== Lysosomal alpha-glucosidase (GAA), Sus scrofa ==

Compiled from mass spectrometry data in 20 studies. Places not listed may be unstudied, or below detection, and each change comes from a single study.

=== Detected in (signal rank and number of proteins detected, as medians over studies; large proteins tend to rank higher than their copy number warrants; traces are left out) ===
fermented sausage (Sus scrofa with Lactococcus lactis)  no. 300 of 1900 (1 study)
pituitary gland  no. 810 of 6400 (1 study)
right atrium  no. 960 of 5200 (1 study)
left atrium  no. 980 of 5200 (1 study)
breast  no. 660 of 2200 (1 study)
pancreas  no. 1200 of 6500 (2 studies, 700 to 1600)
liver  no. 1100 of 5600 (1 study)
right ventricle  no. 1100 of 5000 (1 study)
left ventricle  no. 1100 of 5000 (1 study)
endometrium  no. 1200 of 5100 (1 study)
granulosa cells  no. 1100 of 3700 (2 studies, 760 to 1400)
longissimus dorsi muscle  no. 1500 of 5100 (1 study)
heart  no. 1100 of 2400 (1 study)
lung  no. 1900 of 6100 (1 study)
kidney  no. 1600 of 3300 (1 study)
pancreatic ductal organoids  no. 2500 of 8300 (1 study)
airway leukocytes  no. 1400 of 2400 (1 study)
artery  no. 1300 of 2100 (1 study)
lung  no. 2000 of 4600 (1 study)
lung upper lobe  no. 2000 of 2900 (1 study)
lung lower lobe  no. 2100 of 3200 (1 study)
anterior pituitary cells  no. 3100 of 6400 (1 study)
caudate nucleus  no. 3500 of 5100 (1 study)

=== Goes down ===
6 months vs 0 months old, large-body Lijiang pigs, in longissimus dorsi muscle of large-body Lijiang pigs: 1.6-fold (n=3)